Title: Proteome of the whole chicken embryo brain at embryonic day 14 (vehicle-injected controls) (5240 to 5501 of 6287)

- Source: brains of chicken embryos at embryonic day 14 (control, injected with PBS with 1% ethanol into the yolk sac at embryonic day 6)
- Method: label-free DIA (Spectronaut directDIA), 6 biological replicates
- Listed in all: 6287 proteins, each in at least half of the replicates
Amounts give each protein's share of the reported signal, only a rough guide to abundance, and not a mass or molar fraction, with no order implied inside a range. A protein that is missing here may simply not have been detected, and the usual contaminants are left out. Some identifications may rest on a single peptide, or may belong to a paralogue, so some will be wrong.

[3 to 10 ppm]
- IkappaB kinase (A0A8V0YXK2)
- Transforming acidic coiled-coil-containing protein C-terminal domain-containing protein (A0A8V0Z0N0)
- RRM domain-containing protein (A0A8V0Z6I0)
- Transmembrane protein 127 (A0A8V0ZBQ3)
- DOCKER domain-containing protein (A0A8V0ZWD6)
- N-alpha-acetyltransferase 80, NatH catalytic subunit (A0A8V1AH72)
- Angiotensin-converting enzyme (ACE) [Q10751]
- Acyl-CoA synthetase family member 2 (ACSF2) [A0A8V1AED0]
- Adenylate cyclase type 1 (ADCY1) [A0A8V0XY43]
- Adrenoceptor alpha 2A (ADRA2A) [A0A8V0ZBA4]
- Aftiphilin (AFTPH) [A0A8V0YZK1]
- Protein argonaute-2 (AGO2) [A0A8V0Y080]
- AT-hook containing transcription factor 1 (AHCTF1) [A0A8V0Y5R2]
- AT-hook DNA binding motif containing 1 (AHDC1) [A0A8V0YY92]
- AKT-interacting protein (AKTIP) [Q5ZJJ5]
- GDP-Man:Man(3)GlcNAc(2)-PP-Dol alpha-1,2-mannosyltransferase (ALG11) [A0A8V0X5Y1]
- Ankyrin repeat and fibronectin type-III domain-containing protein 1-like (ANKFN1L) [A0A8V0YV97]
- Serine/threonine-protein phosphatase 6 regulatory ankyrin repeat subunit C (ANKRD52) [Q5ZLC8]
- AP complex subunit beta (AP4B1) [A0A8V1A958]
- AP complex subunit sigma (AP4S1) [A0A8V0XPJ4]
- Aquaporin 1 (AQP1) [A0A8V1ABD7]
- Rho guanine nucleotide exchange factor 6 (ARHGEF6) [Q5ZLR6]
- AT-rich interaction domain 2 (ARID2) [A0A1D5P2P6]
- Ankyrin repeat and SOCS box containing 1 (ASB1) [A0A8V0YK86]
- Ankyrin repeat and SOCS box containing 3 (ASB3) [A0A8V0YSE1]
- Arginyl-tRNA--protein transferase 1 (ATE1) [A0A8V0X8F3]
- ATP synthase subunit alpha (ATP5F1AW) [A0A1D5P3S4]
- Beta-2-microglobulin (B2M) [P21611]
- Bet1 golgi vesicular membrane trafficking protein (BET1) [A0A8V0XCP7]
- BOD1 protein (BOD1) [A0A8V0XX70]
- Bromodomain PHD finger transcription factor (BPTF) [A0A8V1AC81]
- Bromodomain containing 7 (BRD7) [A0A8V0ZQG1]
- BUD13 homolog (BUD13) [Q5ZIJ0]
- Uncharacterized protein (C15ORF40) [A0A8V0YYP1]
- F-box protein 4 (C5orf51) [A0A8V0YG10]
- carbonic anhydrase (CA15L) [A0A8V0ZXB1]
- Calpain 7 (CAPN7) [A0A8V0Z0N6]
- Coiled-coil domain containing 149 (CCDC149) [A0A8V0Y3B6]
- Coiled-coil domain containing 186 (CCDC186) [A0A8V0ZN75]
- Coiled-coil domain containing 28A (CCDC28A) [E1BZ94]
- Cerebellar degeneration related protein 2 like (CDR2L) [A0A8V1ANB5]
- Centrin 1 (CETN1) [F1NM71]
- Cilia and flagella associated protein 43 (CFAP43) [A0A8V0ZC57]
- Complement factor D (CFD) [A0A8V1A987]
- Hexosyltransferase (CHSY1) [A0A8V0Z2L7]
- CKLF like MARVEL transmembrane domain containing 4 (CMTM4) [A0A8V0Y536]
- Metal transporter (CNNM2) [A0A8V0ZA36]
- CCR4-NOT transcription complex subunit 4 (CNOT4) [A0A3Q2TW86]
- Collagen type IV alpha 2 chain (COL4A2) [A0A8V0YNS3]
- Collagen alpha-2(VI) chain (COL6A2) [P15988]
- Cytochrome c oxidase copper chaperone COX11 (COX11) [A0A8V1AL15]
- Cleavage and polyadenylation specificity factor subunit 4 (CPSF4) [A0A8V0ZJP7]
- Cytokine receptor like factor 3 (CRLF3) [A0A8V1ADY2]
- CTP synthase 2 (CTPS2) [Q5F3Z1]
- Pre-mRNA-splicing factor CWC22 homolog (CWC22) [Q5ZKA3]
- Dysbindin domain containing 1 (DBNDD1) [A0A8V0XRQ9]
- DDB1 and CUL4 associated factor 1 (DCAF1) [A0A1D5NW92]
- DEAD-box helicase 20 (DDX20) [F1P5C0]
- DENN domain containing 5B (DENND5B) [A0A1L1RPK6]
- Protein DENND6A (DENND6A) [Q5F3L4]
- RNA helicase (DHX8) [A0A8V0ZZE7]
- DIS3-like exonuclease 2 (DIS3L2) [A0A8V0Z2M1]
- Discs large MAGUK scaffold protein 5 (DLG5) [A0A8V0ZLQ1]
- Dimethylglycine dehydrogenase (DMGDH) [A0A8V0Y9X4]
- Dmx like 1 (DMXL1) [A0A8V0XX49]
- DnaJ heat shock protein family (Hsp40) member B14 (DNAJB14) [A0A8V0XGC9]
- Delta/notch like EGF repeat containing (DNER) [A0A8V1A115]
- tRNA-uridine aminocarboxypropyltransferase (DTWD2) [A0A8V0Y2T5]
- tRNA-dihydrouridine(47) synthase (DUS3L) [A0A8V1A9N7]
- Ephrin A5 (EFNA5) [A0A8V0YD65]
- Erythrocyte membrane protein band 4.1 like 4B (EPB41L4B) [A0A8V0XU39]
- Ephrin type-A receptor 7 (EPHA7) [O42422]
- Receptor protein-tyrosine kinase (ERBB4) [A0A8V0Y5N9]
- Exonuclease 3'-5' domain containing 3 (EXD3) [A0A8V1A8X1]
- Exosome component 10 (EXOSC10) [A0A8V0ZSG2]
- Exosome component 6 (EXOSC6) [A0A8V1A5A0]
- Family with sequence similarity 171 member B (FAM171B) [A0A8V0YDP6]
- Family with sequence similarity 193 member A (FAM193A) [A0A8V0YUX9]
- Family with sequence similarity 8 member A1 (FAM8A1) [A0A8V0Y9Z8]
- Fatty acyl-CoA reductase 1 (FAR1) [Q5ZM72]
- Fatty acyl-CoA reductase (FAR2) [A0A3Q2TWV7]
- Fas activated serine/threonine kinase (FASTK) [A0A8V1A2K5]
- F-box and leucine rich repeat protein 18 (FBXL18) [A0A8V0ZIH1]
- F-box and leucine rich repeat protein 8 (FBXL8) [F1NNN0]
- F-box protein 30 (FBXO30) [A0A8V0XGI2]
- Folliculin (FLCN) [A0A8V0ZS70]
- Folate hydrolase 1 (FOLH1) [A0A8V0XNJ1]
- Forkhead box protein G1 (FOXG1) [Q90964]
- Frizzled class receptor 3 (FZD3) [A0A1D5NTJ0]
- Glutamyl-tRNA(Gln) amidotransferase subunit C, mitochondrial (GATC) [A0A8V0ZBX5]
- Golgin A4 (GOLGA4) [A0A8V0Z2N2]
- Golgi transport 1B (GOLT1B) [A0A8V0YMJ8]
- Golgi SNAP receptor complex member 1 (GOSR1) [F1NW80]
- Glutathione peroxidase (GPX7) [A0A8V1A541]
- GSK3-beta interaction protein (GSKIP) [Q5ZMC6]
- Glycophorin C (Gerbich blood group) (GYPC) [A0A8V0ZEA3]
- Glycogen [starch] synthase (GYS2) [E1BXK3]
- Histone deacetylase 10 (HDAC10) [A0A8V0X956]
- Hep21 protein (HEP21) [E6N1V2]
- Hematopoietic prostaglandin D synthase (HPGDS) [O73888]
- Hyccin (HYCC1) [Q5ZM13]
- Insulin-like growth factor-binding protein 5 (IGFBP5) [F1ND88]
- NF-kappa-B essential modulator NEMO CC2-LZ domain-containing protein (IKBKG) [A0A8V0WZH6]
- Inositol polyphosphate-5-phosphatase J (INPP5J) [A0A8V0ZNI5]
- Integrator complex subunit 13 (INTS13) [A0A8V0YPL8]
- Importin 11 (IPO11) [A0A8V0Y728]
- Integrin subunit alpha 1 (ITGA1) [A0A8V0YLB5]
- Integrin subunit alpha 2 (ITGA2) [A0A8V0YFV5]
- Integrin beta (ITGB8) [A0A8V0XAI4]
- Delta-like protein (JAG1) [E1BTW5]
- Kelch repeat and BTB domain containing 2 (KBTBD2) [A0A1D5P5M0]
- KIAA1841 (KIAA1841) [A0A8V0Z2X5]
- Kelch-like protein 13 (KLHL13) [Q5ZLD3]
- Lymphoid enhancer binding factor 1 (LEF1) [A0A3Q3B1W2]
- RNA polymerase-associated protein LEO1 (LEO1) [A0A8V0Z9P6]
- Lemur tyrosine kinase 2 (LMTK2) [A0A8V0ZFM2]
- Protein-serine/threonine kinase (LOC107050147) [A0A8V1A262]
- Uncharacterized protein (LOC107050463) [A0A8V0X8K1]
- C-type lectin domain-containing protein (LOC107055489) [A0A8V0XXD2]
- BTB domain and CNC homolog 2 (LOC121106461) [A0A3Q2UDQ5]
- Epiplakin 1 (LOC121109863) [A0A8V0XYJ2]
- Golgi integral membrane protein 4-like (LOC419409) [A0A8V0ZDV9]
- 2-ketogluconate reductase (LOC420807) [A0A8V0XVY5]
- Cullin family profile domain-containing protein (LOC421255) [A0A8V0Z6L4]
- phosphatidate phosphatase (LPIN2) [A0A8V0X7T2]
- Ig-like domain-containing protein (LRFN3) [A0A1D5P0K0]
- Leucine rich repeat containing 7 (LRRC7) [A0A8V0ZTN0]
- Tyrosine-protein kinase (LYN) [A0A8V0XDS4]
- Protein MAK16 homolog (MAK16) [A0A8V0YW35]
- Stress-activated protein kinase JNK (MAPK9) [A0A8V0YRN5]
- MAU2 chromatid cohesion factor homolog (MAU2) [A0A8V1AEC9]
- Multiple C2 and transmembrane domain containing 1 (MCTP1) [A0A8V0YKM2]
- Mediator of RNA polymerase II transcription subunit 16 (MED16) [A0A8V1A4D4]
- Methyltransferase 13, eEF1A lysine and N-terminal methyltransferase (METTL13) [A0A8V0YTM9]
- RNA N(6)-adenosine-methyltransferase METTL16 (METTL16) [Q5ZIA0]
- Bifunctional lysine-specific demethylase and histidyl-hydroxylase (MINA) [A0A8V0XMY0]
- Monocyte to macrophage differentiation associated (MMD) [A0A8V1AJ13]
- MOB kinase activator 3A (MOB3A) [A0A1D5PZY9]
- Mortality factor 4 like 2 (MORF4L2) [A0A8V0ZBP4]
- RNA 2-O ribose methyltransferase substrate binding domain-containing protein (MRM3) [A0A8V1AKP0]
- Mitochondrial ribosomal protein L27 (MRPL27) [A0A8V1AEE6]
- Large ribosomal subunit protein bL35m (MRPL35) [A0A8V0ZAL3]
- Large ribosomal subunit protein mL49 (MRPL49) [A0A8V0X1Z0]
- phosphatidylinositol-3-phosphatase (MTMR6) [A0A8V0XJU8]
- Mitochondrial translation release factor 1 like (MTRF1L) [A0A8V0XSH3]
- Unconventional myosin-Ic (MYO1C) [Q5ZLA6]
- Nuclear prelamin A recognition factor like (NARFL) [A0A8V0Z6S3]
- Nuclear receptor coactivator (NCOA1) [A0A8V0YAE0]
- Nuclear receptor corepressor 2 (NCOR2) [A0A8V0ZYY4]
- [heparan sulfate]-glucosamine N-sulfotransferase (NDST1) [A0A8V0YS46]
- NADH dehydrogenase [ubiquinone] 1 alpha subcomplex assembly factor 4 (NDUFAF4) [E1C7K8]
- NIMA related kinase 4 (NEK4) [A0A8V1AC03]
- Nuclear factor 1 C-type (NFIC) [P17926]
- 60S ribosome subunit biogenesis protein NIP7 homolog (NIP7) [A0A8V0Y567]
- NFKB activating protein like (NKAPL) [A0A8V0YPD4]
- Nucleolar protein 4 (NOL4L) [A0A8V0XMV7]
- NOP2 nucleolar protein (NOP2) [A0A8V0ZNS4]
- Notch 2 (NOTCH2) [A0A8V0YDJ1]
- N-acetylneuraminate lyase (NPL) [Q5ZKD4]
- NOP2/Sun RNA methyltransferase family member 4 (NSUN4) [A0A8V0ZTI0]
- Negative regulator of ubiquitin like proteins 1 (NUB1) [A0A8V1ACP6]
- Nociceptin receptor (OPRL1) [A0A1D5P1A4]
- Parvin alpha (PARVA) [A0A8V0ZN45]
- Poly(rC) binding protein 4 (PCBP4) [A0A8V1A9I5]
- Programmed cell death 11 (PDCD11) [A0A8V0ZNQ3]
- Polyhomeotic homolog 2 (PHC2) [A0A8V0YVZ7]
- PHD finger protein 21A (PHF21A) [A0A8V0ZKI2]
- Pleckstrin homology like domain family B member 2 (PHLDB2) [A0A3Q3AYE3]
- Plakophilin 4 (PKP4) [A0A8V0Y1Y0]
- Phospholipase (PLD1) [A0A8V0YMC7]
- Plexin domain containing 2 (PLXDC2) [A0A8V0XJN1]
- Phosphomannomutase (PMM1) [A0A1D5PQW2]
- RNA polymerase II subunit F (POLR2F) [A0A8V0Y985]
- PPFIA binding protein 1 (PPFIBP1) [A0A8V0YC71]
- Protein phosphatase 1 regulatory subunit (PPP1R12B) [A0A1D5NZG0]
- Protein arginine N-methyltransferase 7 (PRMT7) [Q5ZIB9]
- Pre-mRNA-splicing factor 38B (PRPF38B) [E1BVP9]
- Gamma-secretase subunit PEN-2 (PSENEN) [A0A8V0X5P8]
- Peroxidasin (PXDN) [A0A8V0XDJ1]
- PX domain containing serine/threonine kinase like (PXK) [A0A3Q2U3Q2]
- Pygopus family PHD finger 2 (PYGO2) [A0A8V1A662]
- RAB26, member RAS oncogene family (RAB26) [A0A8V0Z416]
- Rap guanine nucleotide exchange factor 2 (RAPGEF2) [A0A8V0Y1S4]
- RNA binding protein fox-1 homolog 1 (RBFOX1) [A0A8V0Z8R7]
- RNA binding motif protein 19 (RBM19) [A0A8V0X062]
- Ring finger and CHY zinc finger domain containing 1 (RCHY1) [A0A8V0Y387]
- Arginine-glutamic acid dipeptide repeats (RERE) [A0A8V0Z1Z4]
- RNA exonuclease 2 (REXO2) [A0A1L1RK74]
- Replication factor C subunit 4 (RFC4) [A0A1L1RUB9]
- Protein RFT1 homolog (RFT1) [A0A8V1AC73]
- Raftlin family member 2 (RFTN2) [A0A1D5PGW5]
- Regulatory factor X5 (RFX5) [A0A8V1A481]
- Regucalcin (RGN) [Q9I923]
- Regulator of G protein signaling 14 (RGS14) [A0A8V0YKT0]
- RIMS binding protein 2 (RIMBP2) [A0A1D5PLA7]
- E3 ubiquitin-protein ligase RNF170 (RNF170) [D5M8S4]
- RING-type E3 ubiquitin transferase (RNF2) [A0A1D5P1F4]
- Ribosomal protein L37 (RPL37) [E1C810]
- Ribonuclease P/MRP subunit p30 (RPP30) [A0A8V0ZDG1]
- RRN3 homolog, RNA polymerase I transcription factor (RRN3) [A0A8V0ZC71]
- Rhotekin (RTKN) [A0A8V0XPG0]
- RWD domain-containing protein 3 (RWDD3) [A0A8V0ZWL8]
- Stearoyl-CoA desaturase (SCD) [A0A8V0ZAB5]
- Sec61 translocon alpha 2 subunit (SEC61A2) [A0A1D5NXC6]
- Methanethiol oxidase (SELENBP1) [A0A8V1ABZ5]
- Semaphorin 6A (SEMA6A) [A0A090AQR1]
- Semaphorin 6B (SEMA6B) [A0A8V1ADC6]
- Semaphorin 6D (SEMA6D) [A0A1D5PMF8]
- SH3 domain binding protein 4 (SH3BP4) [A0A8V0Y1I1]
- SHC-transforming protein 2 (SHC2) [A0A8V1AAT7]
- Solute carrier family 39 member 6 (SLC39A6) [A0A8V0XTP6]
- Solute carrier family 41 member (SLC41A3) [A0A1D5PG02]
- Sodium-dependent serotonin transporter (SLC6A4) [A0A8V1ALU3]
- Transporter (SLC6A5) [A0A8V0Z6L2]
- Transporter (SLC6A9) [A0A8V0ZTV1]
- SET and MYND domain containing 3 (SMYD3) [A0A8V0XMB6]
- Sortilin related VPS10 domain containing receptor 1 (SORCS1) [A0A8V0ZC64]
- SRY-box 5 (SOX5) [A0A8V0YGI4]
- Transcription factor Sp3 (SP3) [Q90WR8]
- Spermatosis associated serine rich 2 like (SPATS2L) [A0A8V0ZQI2]
- Serpin family A member 1 (SPIA1) [A0A8V0YUJ6]
- Signal peptide peptidase-like 2B (SPPL2B) [Q5F383]
- protein-serine/threonine phosphatase (SSH3) [A0A8V0ZU36]
- ST8 alpha-N-acetyl-neuraminide alpha-2,8-sialyltransferase 1 (ST8SIA1) [A0A8V0YR94]
- Serine/threonine kinase 38 (STK38) [A0A8V0ZUD9]
- Surfeit 6 (SURF6) [A0A8V1AHT4]
- Synaptotagmin 11 (SYT11) [A0A8V1A8Q2]
- TGF-beta activated kinase 1 (MAP3K7) binding protein 3 (TAB3) [A0A8V0X3R1]
- TATA-box binding protein associated factor 4 (TAF4) [E1BXA9]
- TBC1 domain family member 22B (TBC1D22B) [A0A8V1A703]
- Tudor domain-containing protein (TDRKH) [A0A8V1ABL6]
- Telomeric repeat binding factor 2 (TERF2) [A0A8V0XZ26]
- Transforming growth factor beta receptor 3 (TGFBR3) [A0A8V0ZGA8]
- Transforming growth factor beta receptor associated protein 1 (TGFBRAP1) [A0A8V0YJ42]
- Translocase of inner mitochondrial membrane domain containing 1 (TIMMDC1) [E1BSW8]
- Transmembrane protein 177 (TMEM177) [A0A8V0Z1I4]
- Transmembrane protein 214 (TMEM214) [A0A8V0XVN2]
- Transmembrane protein 259 (TMEM259) [A0A8V1AGP7]
- Transmembrane protein 47 (TMEM47) [R4GIT0]
- Transmembrane protein 70, mitochondrial (TMEM70) [Q5ZLJ4]
- TOX high mobility group box family member 3 (TOX3) [A0A1D5PEI4]
- Trophoblast glycoprotein (TPBG) [A0A8V0XI55]
- Tubulin polyglutamylase complex subunit 2 (TPGS2) [A0A8V0YB54]
- Protein-tyrosine sulfotransferase 2 (TPST2) [Q5ZJI0]
- TNF receptor-associated factor (TRAF6) [E1C626]
- RING-type E3 ubiquitin transferase (TRIM33) [A0A8V1A305]
- Tetraspanin-18 (TSPAN18) [A0A8V0ZLT4]
- Tetratricopeptide repeat domain 39C (TTC39C) [A0A8V0XF49]
- Tubby-like protein (TUB) [A0A8V0Z8G4]
- Thioredoxin domain containing 16 (TXNDC16) [A0A8V0YXL3]
- UBC core domain-containing protein (UBE2L6) [A0A8V1A5S3]
- UDP-glucose glycoprotein glucosyltransferase 2 (UGGT2) [A0A8V0XN23]
- UHRF1 binding protein 1 (UHRF1BP1) [A0A8V1A047]
- Serine/threonine-protein kinase ULK3 (ULK3) [Q5ZJH6]
- Very low-density lipoprotein receptor (VLDLR) [P98165]
- WD repeat domain 33 (WDR33) [A0A8V0ZVV5]
- WD repeat domain 36 (WDR36) [A0A8V0Y6D6]
- WD repeat domain 41 (WDR41) [A0A1D5PI07]
- WD repeat domain 81 (WDR81) [A0A8V1ACP1]
- YqaJ viral recombinase domain-containing protein (YQAJDC) [A0A8V0Z8F5]
- Zinc finger protein 608 (ZNF608) [A0A8V0X1I8]
- Zinc finger protein 687 (ZNF687) [A0A8V1A9R7]